# Mus musculus Sdhaf1 Succinate dehydrogenase assembly factor 1, mitochondrial

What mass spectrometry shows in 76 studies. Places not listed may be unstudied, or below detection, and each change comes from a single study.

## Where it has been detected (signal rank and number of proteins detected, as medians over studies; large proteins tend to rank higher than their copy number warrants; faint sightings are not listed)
left ventricle	no. 1800 of 4900 (3 studies, 1600 to 2800)
intestinal crypts	no. 1800 of 4100 (1 study)
cardiomyocytes	no. 2200 of 5800 (2 studies, 1100 to 3300)
heart	no. 2200 of 4700 (12 studies, middle half 2000 to 3000)
kidney tubules	no. 2500 of 6100 (2 studies, 2400 to 2600)
glomerulus	no. 2700 of 6300 (3 studies, 2000 to 3500)
right ventricle	no. 2500 of 5000 (2 studies, 2000 to 3000)
brown adipose tissue	no. 2800 of 6000 (4 studies, 2300 to 3600)
muscle	no. 2200 of 3500 (1 study)
soleus muscle	no. 2800 of 4900 (2 studies, 2800 to 2900)
astrocytes	no. 3400 of 6200 (1 study)
kidney	no. 3700 of 7000 (6 studies, 610 to 4700)
retina	no. 3500 of 6100 (2 studies, 1700 to 5300)
left atrium	no. 3300 of 5300 (2 studies, 2900 to 3700)
heart left ventricle	no. 3100 of 4600 (2 studies, 2800 to 3500)
RAW264.7 cells	no. 3800 of 6200 (1 study)
liver	no. 3800 of 6000 (17 studies, middle half 3500 to 4100)
CD4+ T cells	no. 4300 of 7500 (2 studies, 3600 to 5000)
brain	no. 4600 of 8300 (3 studies, 3200 to 6600)
immortalized bone marrow-derived macrophages	no. 4000 of 6300 (1 study)
CD8+ T cells	no. 4500 of 7500 (2 studies, 4100 to 5000)
microglia	no. 4800 of 8300 (2 studies)
adipose tissue	no. 4200 of 6500 (1 study)
testis	no. 5200 of 8600 (1 study)
subcutaneous adipose tissue	no. 5500 of 8700 (1 study)
colon	no. 5500 of 8800 (1 study)
pancreas	no. 5100 of 7400 (2 studies, 4800 to 5500)
visceral adipose tissue	no. 5600 of 8700 (1 study)
lung	no. 6600 of 9700 (1 study)

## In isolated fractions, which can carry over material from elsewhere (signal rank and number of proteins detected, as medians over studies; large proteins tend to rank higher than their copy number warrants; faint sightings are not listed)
heart, mitochondria	no. 290 of 3000 (1 study)

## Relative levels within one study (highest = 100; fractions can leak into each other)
kidney 100, liver 62, brain 39
heart 100, kidney 45, skeletal muscle 33, subcutaneous white adipose tissue 21, down to spleen 10

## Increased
activated vs naive — primary B cells from mouse lymph nodes — 2.1× (n=3)
CD3/CD28 activation for 48 h vs non-stimulated, empty vector — primary CD4+ T cells from mice transduced with an empty vector — 1.5× (n=4)
CYLD-deficient vs wild-type, day 4 of reprogramming — mouse embryonic fibroblasts and early iPSC colonies during reprogramming with Yamanaka factors — 2.1× (n=3)
4 weeks vs 1 week of age — kidney of C57BL/6J mice — 2.4× (n=10)
IMT vs vehicle, both on a high-fat diet — liver tissue of adult male C57BL/6N mice on a high-fat diet — 1.6× (n=3)
24 h 2D culture of primary hepatocytes vs whole liver — primary hepatocytes isolated from liver of adult male C57BL/6NTac mice and 2D-cultured vs liver of adult male C57BL/6NTac mice — 1.9× (n=8)
cold (5 °C) vs thermoneutral (30 °C), 3 weeks — subcutaneous white adipose tissue of male C57BL/6J mice — 2.7× (n=5)

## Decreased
wild-type C. rodentium-attached cells (6 dpi) vs uninfected — EpCAM+ colonic epithelial cells sorted from distal colon of C57BL/6 mice — 1.7× (n=3)
CRM12 C. rodentium-attached cells (6 dpi) vs uninfected — EpCAM+ colonic epithelial cells sorted from distal colon of C57BL/6 mice — 1.5× (n=3)
Usp30 knockout vs wild type, both restimulated with anti-CD3 for 4.5 h — in vitro activated cytotoxic T lymphocytes from mouse, maintained in IL-2 — 3.3× (n=4)
day 3 vs day 0 of reprogramming, wild-type — mouse embryonic fibroblasts and early iPSC colonies during reprogramming with Yamanaka factors — 1.8× (n=3)
heterozygous Chchd10 mutant knock-in vs wild type — heart tissue of mice — 1.7× (n=4)
CCl4 vs olive oil control — liver of male C57BL/6 mice — 2× (n=3)
Pkp2 conditional knockout vs control — right ventricle of mice — 1.5× (n=5)

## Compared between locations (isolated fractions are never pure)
kidney vs brain — Mus musculus — 2.5× higher (n=2)
kidney vs liver, ZT4 — Mus musculus nuclear extract — 2.1× higher (n=3)
kidney vs liver, ZT7 — Mus musculus nuclear extract — 2.1× higher (n=3)
left atrium vs left ventricle — heart tissue of mice — 1.8× lower (n=3)
liver vs brain — Mus musculus — 1.6× higher (n=2)
pDC vs cDC2 — Mus musculus — 1.7× higher (n=4)
right atrium vs right ventricle — heart tissue of mice — 2.2× lower (n=3)